kch (Voltage-gated potassium channel Kch) in Escherichia coli [P31069]

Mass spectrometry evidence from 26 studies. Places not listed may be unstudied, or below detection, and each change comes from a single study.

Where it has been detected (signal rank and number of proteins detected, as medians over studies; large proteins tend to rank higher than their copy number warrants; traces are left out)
* cultured cells	#1200 of 2100 (20 studies, middle half 940 to 1400)
* cultured cells (Escherichia coli with Escherichia phage hildybeyeler)	#1500 of 2400 (1 study)
* biofilm	#1700 of 2500 (1 study)

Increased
* TMN-selected variant TMN_2 vs parental strain, both water controls — biofilms of Escherichia coli variant TMN_2 derived from strain Ec1655 vs biofilms of Escherichia coli strain Ec1655 — 8.3-fold (n=4)
* aerobic vs anaerobic growth, wild type — uropathogenic Escherichia coli CFT073 cells grown in MOPS glucose minimal medium — 1.5-fold (n=3)
* exponential phase vs lag phase — Escherichia coli K-12 DH5α cells grown in M9LB medium — 1.4-fold (n=3)
* early stationary phase vs exponential phase — Escherichia coli K-12 DH5α cells grown in M9LB medium — 1.7-fold (n=3)
* lon E240K suppressor vs rnpA49 parent, both at 30 C — Escherichia coli K-12 MG1655 cultures — 1.6-fold (n=2)
* lon E240K suppressor vs rnpA49 parent, both at 40 C — Escherichia coli K-12 MG1655 cultures — 1.4-fold (n=2)
* 5x rnpA49 amplification vs rnpA49 parent, both at 30 C — Escherichia coli K-12 MG1655 cultures — 1.5-fold (n=2)
* 5x rnpA49 amplification vs rnpA49 parent, both at 40 C — Escherichia coli K-12 MG1655 cultures — 1.6-fold (n=2)

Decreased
* editing-deficient IleRS vs wild-type IleRS, both with clpB deletion and valine added — Escherichia coli K-12 cells — 1.8-fold (n=4)
* editing-deficient IleRS vs wild-type IleRS, both with clpB deletion and norvaline added — Escherichia coli K-12 cells — 2.1-fold (n=4)
* valine added vs no addition, editing-deficient IleRS with clpB deletion — Escherichia coli K-12 cells — 1.5-fold (n=4)
* norvaline added vs no addition, editing-deficient IleRS with clpB deletion — Escherichia coli K-12 cells — 1.9-fold (n=4)
* norvaline added vs no addition, editing-deficient IleRS — Escherichia coli K-12 cells — 1.6-fold (n=4)
* hfq deletion vs wild type — Escherichia coli K-12 MG1655 cells grown in Gutnick minimal medium and nitrogen-starved for 24 h — 1.6-fold (n=3)
* Resc4 expression vs natural metC expression — soluble fraction of E. coli delta metC cells grown in minimal medium to stationary phase — 1.7-fold (n=3)

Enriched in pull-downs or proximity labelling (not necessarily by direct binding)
* DXPS-ABP 1 adduct pull-down vs biotin control — pull-downs from Escherichia coli MG1655 lysate with immobilized DXPS-ABP 1 adducts — 4.4-fold (n=3, technical repeats)